Sus scrofa Muscleblind like splicing regulator 1 (MBNL1) [ENSSSCP00000012490]

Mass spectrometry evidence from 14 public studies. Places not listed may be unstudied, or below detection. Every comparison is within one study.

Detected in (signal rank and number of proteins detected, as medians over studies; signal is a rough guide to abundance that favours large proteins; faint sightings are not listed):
* peripheral blood mononuclear cells [#350 of 2800 (1 study)]
* pancreatic ductal organoids [#1500 of 8300 (1 study)]
* airway leukocytes [#960 of 2400 (1 study)]
* left ventricle [#1400 of 5000 (1 study)]
* right ventricle [#1400 of 5000 (1 study)]
* pancreas [#1700 of 6500 (2 studies, 1400 to 2000)]
* right atrium [#1600 of 5200 (1 study)]
* lung [#1500 of 4200 (2 studies, 1200 to 1700)]
* left atrium [#1700 of 5200 (1 study)]
* lung lower lobe [#1300 of 3200 (1 study)]
* lung upper lobe [#1300 of 2900 (1 study)]
* granulosa cells [#1800 of 4300 (1 study)]
* skeletal muscle [#1800 of 3000 (1 study)]
* longissimus dorsi muscle [#2300 of 5100 (1 study)]
* distal colon [#2100 of 3200 (1 study)]
* cecum [#2200 of 3500 (1 study)]
* heart left ventricle [#2400 of 3500 (1 study)]
* endometrium [#2900 of 5100 (1 study)]